# PXK PX domain-containing protein kinase-like protein in Homo sapiens (entries 1 to 150 of 301)

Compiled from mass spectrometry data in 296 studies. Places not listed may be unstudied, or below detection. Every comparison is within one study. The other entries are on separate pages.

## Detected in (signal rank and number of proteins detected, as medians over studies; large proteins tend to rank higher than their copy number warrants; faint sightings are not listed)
LP-1 cells | #440 of 8100 (1 study)
OPM-2 cells | #460 of 8100 (1 study)
EOL-1 cells | #1200 of 5900 (1 study)
PLB-985 cells | #1200 of 5900 (1 study)
OCI-Ly1 cells | #1400 of 7900 (1 study)
NB4 cells | #1400 of 6000 (1 study)
U937 cells | #1400 of 5400 (6 studies, 580 to 4200)
ML-2 cells | #1500 of 5800 (1 study)
cerebral cortex | #1500 of 6100 (2 studies, 770 to 2300)
HL-60 cells | #1400 of 4800 (4 studies, 880 to 1700)
BJ-5ta cells | #1700 of 6400 (1 study)
PL-21 cells | #1600 of 5700 (1 study)
THP-1 cells (Homo sapiens with Semliki Forest virus) | #1600 of 4900 (1 study)
OCI cells | #1300 of 2900 (1 study)
NCI-H929 cells | #2200 of 8500 (1 study)
MM6 cells | #1900 of 5900 (1 study)
OVCAR-8 cells | #1900 of 6000 (1 study)
NCH82 cells | #1300 of 2600 (1 study)
cultured adipocytes | #2000 of 6000 (1 study)
osteoblasts | #2200 of 7100 (1 study)
RS4;11 cells | #2000 of 5800 (1 study)
OCI-AML2 cells | #2100 of 6100 (1 study)
SEM cells | #2500 of 8100 (1 study)
SIG-M5 cells | #2100 of 5800 (1 study)
MDA-MB-231-LM2 cells | #2100 of 5600 (1 study)
SKM-1 cells | #2200 of 6000 (1 study)
U1 cells (Homo sapiens with Human immunodeficiency virus 1) | #2300 of 6400 (1 study)
Mono-Mac-6 cells | #2200 of 6000 (1 study)
OCI-AML5 cells | #2200 of 5900 (1 study)
bone marrow mesenchymal stem cells | #2500 of 7100 (1 study)
pancreatic cancer cells | #2300 of 6300 (1 study)
HFFF-TERT fibroblasts (Homo sapiens with human cytomegalovirus) | #2300 of 5800 (1 study)
low-density neutrophils | #1700 of 3200 (1 study)
NCI-H660 cells | #3000 of 9500 (1 study)
3D bone model | #1800 of 3300 (1 study)
THP-1 cells | #2200 of 5100 (15 studies, middle half 2000 to 2500)
blood neutrophils | #2000 of 4000 (7 studies, 1000 to 2600)
ME-1 cells | #2400 of 5800 (1 study)
HFFF-TERT fibroblasts | #2600 of 6900 (2 studies, 2500 to 2800)
KG-1 cells | #2500 of 6000 (1 study)
dermal fibroblasts | #2400 of 5700 (5 studies, 1900 to 2700)
AML cells | #2500 of 6200 (2 studies, 1900 to 3100)
Burkitt lymphoma tumor | #2200 of 4900 (1 study)
JJN-3 cells | #3000 of 8400 (1 study)
Kasumi-1 cells | #2300 of 5000 (2 studies, 1900 to 2700)
iPSC-derived macrophages | #3100 of 9100 (1 study)
substantia nigra | #2400 of 5200 (1 study)
MOLM-13 cells | #2500 of 5800 (3 studies, 1900 to 3000)
bone marrow mesenchymal stromal cells | #2500 of 5800 (1 study)
MV4-11 cells | #2700 of 6700 (5 studies, 2300 to 2900)
MNT-1 cells | #2500 of 5800 (2 studies, 2100 to 3000)
HFFF-TERT fibroblasts (Homo sapiens with Vaccinia virus) | #2800 of 6900 (2 studies, 2700 to 2900)
GAMG cells | #2900 of 7000 (2 studies, 1500 to 4200)
T cells | #2400 of 4800 (2 studies, 1700 to 3100)
MDA-MB-231 cells | #2800 of 6200 (13 studies, middle half 2500 to 3300)
white matter | #2600 of 5200 (2 studies, 2400 to 2800)
epithelial cells | #1900 of 2900 (1 study)
Jurkat cells | #3200 of 7500 (8 studies, middle half 2000 to 4000)
TEX cells | #3000 of 6800 (1 study)
neutrophils | #2000 of 3000 (3 studies, 1000 to 3100)
cholangiocytes | #3200 of 7500 (1 study)
D283 Med cells | #3600 of 9600 (1 study)
giant cell tumor of bone cells | #3100 of 7000 (1 study)
iPSC-derived astrocytes | #3100 of 6800 (2 studies, 1600 to 4600)
synovial fibroblasts | #2900 of 6000 (1 study)
HFFF2 cells | #3100 of 6700 (1 study)
iPSC-derived dopaminergic neurons | #3600 of 8800 (1 study)
AML blasts | #2900 of 5800 (2 studies, 2800 to 3000)
BT-549 cells | #3200 of 7000 (3 studies, 2200 to 4900)
monocyte-derived macrophages | #2900 of 5700 (1 study)
brainstem | #2500 of 4000 (1 study)
HT-1080 cells | #3700 of 8500 (2 studies, 2900 to 4400)
iPSC-derived cardiac cells | #3300 of 6800 (1 study)
SNU-387 cells | #3200 of 6300 (2 studies, 1100 to 5200)
SCaBER cells | #2900 of 5400 (1 study)
cerebellum | #2400 of 3500 (2 studies, 2100 to 2600)
peripheral blood leukemia cells | #3000 of 5600 (3 studies, 2700 to 3000)
KG-1a cells | #3100 of 6000 (1 study)
HMy2.C1R cells | #3600 of 7700 (1 study)
leukemic stem/progenitor cells | #3600 of 7800 (1 study)
mesenchymal stem cells | #3500 of 7500 (1 study)
LGG275 astrocytoma cells | #3000 of 5300 (1 study)
dermal lymphatic endothelial cells | #2800 of 4600 (1 study)
T47D cells | #3100 of 5700 (4 studies, 2900 to 3800)
glioblastoma | #3700 of 8300 (2 studies, 3100 to 4400)
SUM159PT cells | #3100 of 5600 (5 studies, 1000 to 4100)
interventricular septum | #3100 of 5400 (1 study)
1321N1 cells | #4300 of 11000 (1 study)
CA1 region of hippocampus | #3000 of 5300 (1 study)
hippocampus | #3000 of 5300 (1 study)
SK-MEL-28 cells | #4400 of 11000 (1 study)
iPSC-derived microglia | #3400 of 6700 (2 studies, 2300 to 4600)
H1299 cells | #3600 of 7500 (2 studies, 3000 to 4300)
peripheral blood AML blasts | #3100 of 5500 (1 study)
melanoma | #3600 of 7400 (2 studies, 3500 to 3700)
SK-MEL-2 cells | #3800 of 8000 (1 study)
peripheral blood mononuclear cells | #3300 of 5900 (3 studies, 3100 to 4400)
dental pulp stem cells | #2800 of 4400 (1 study)
SW480 cells | #3900 of 8500 (3 studies, 3200 to 5300)
MRC-5 cells | #3300 of 5900 (1 study)
T-ALL cells | #3000 of 4800 (2 studies, 1000 to 4900)
LM2 cells | #3700 of 7400 (1 study)
osteosarcoma cells | #3700 of 7100 (1 study)
SK-BR-3 cells | #3200 of 5600 (1 study)
CD34+ bone marrow cells | #2800 of 4100 (1 study)
THP-1 macrophages | #3200 of 5200 (4 studies, 2400 to 3900)
Flp-In T-REx 293 cells | #4000 of 8300 (1 study)
LS180 cells | #4600 of 11000 (1 study)
HEK293T cells | #3900 of 7700 (12 studies, middle half 3600 to 4600)
iPSC-derived neurons | #3900 of 7600 (2 studies, 2900 to 4800)
MDA-MB-468 cells | #4100 of 8200 (2 studies, 3600 to 4500)
NALM-6 cells | #4000 of 8100 (1 study)
MRC-5 cells (Homo sapiens with Simian adenovirus Y25 with Severe acute respiratory syndrome coronavirus 2) | #3500 of 5900 (1 study)
PC-3 cells | #3900 of 7600 (3 studies, 3100 to 4100)
frontal cortex | #3400 of 5500 (2 studies, 2700 to 4100)
Ramos cells | #3700 of 6600 (3 studies, 2800 to 4300)
brain | #3400 of 5500 (2 studies, 2800 to 3900)
PSN1 cells | #4300 of 8900 (1 study)
medulloblastoma | #4100 of 8200 (1 study)
A375 cells | #4100 of 7900 (2 studies, 2900 to 5300)
HMC3 cells | #4200 of 8200 (1 study)
medulloblastoma tumor | #4200 of 8300 (1 study)
HEK293T cells (Homo sapiens with Severe acute respiratory syndrome coronavirus 2) | #3300 of 5200 (1 study)
tonsil | #3300 of 5000 (1 study)
perirhinal cortex | #3300 of 4900 (1 study)
midbrain organoids | #3700 of 6300 (1 study)
MM.1S cells | #3600 of 5900 (3 studies, 2100 to 4400)
Hs 578T cells | #3500 of 5500 (1 study)
OCI-AML3 cells | #3600 of 6000 (1 study)
CD8+ CAR-T cells | #3700 of 6400 (1 study)
foreskin fibroblasts | #4000 of 7200 (1 study)
HFFF-TERT fibroblasts (Homo sapiens with Human betaherpesvirus 5) | #4000 of 7000 (2 studies, 3500 to 4400)
NCI-H1975 cells | #4200 of 7900 (1 study)
entorhinal cortex | #3300 of 4800 (1 study)
Flp-In 293 cells | #4100 of 7700 (1 study)
SD-1 cells | #3600 of 5700 (1 study)
liver endothelial cells | #4400 of 8400 (1 study)
HAP1 cells | #4000 of 7200 (5 studies, 3500 to 4800)
2-cell embryo | #3700 of 6100 (1 study)
mobilized peripheral blood CD34+ cells | #4300 of 8300 (1 study)
synovial membrane | #4000 of 7000 (1 study)
TIG-3 cells | #3900 of 6700 (1 study)
BT-474 cells | #3300 of 4800 (1 study)
HFFF2 cells (Homo sapiens with Human betaherpesvirus 5) | #4000 of 6800 (1 study)
HEK293 Flp-In cells | #4400 of 8400 (1 study)
LX-2 cells | #4200 of 7300 (2 studies, 3800 to 4500)
MFM223 and MDA-MB-231 cells | #4100 of 6900 (1 study)
A549 cells | #4300 of 7500 (5 studies, 2800 to 6300)
iPSC-derived cardiomyocytes | #4000 of 6400 (2 studies, 3400 to 4500)
H4 cells | #3600 of 5100 (1 study)